H15 domain-containing protein (H1f0), Mus musculus

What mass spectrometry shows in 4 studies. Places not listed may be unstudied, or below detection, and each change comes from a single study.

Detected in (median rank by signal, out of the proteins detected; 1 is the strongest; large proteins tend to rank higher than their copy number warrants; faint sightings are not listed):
Hepa 1-6 cells [rank 190 of 4500 (1 study)]
tendon [rank 160 of 2300 (1 study)]
thalamus [rank 1100 of 8800 (1 study)]
ML-1 cells [rank 2800 of 7100 (1 study)]